Glycine max GLYMA_03G229000 – Protein transport protein Sec24-like

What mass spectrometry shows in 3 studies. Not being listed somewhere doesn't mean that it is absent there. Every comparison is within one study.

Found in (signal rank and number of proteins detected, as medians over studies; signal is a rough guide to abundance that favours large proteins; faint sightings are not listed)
radicle | no. 1000 of 3100 (1 study)
miso (microbial community with Glycine max) | no. 790 of 1200 (1 study)
seed | no. 1400 of 3500 (1 study)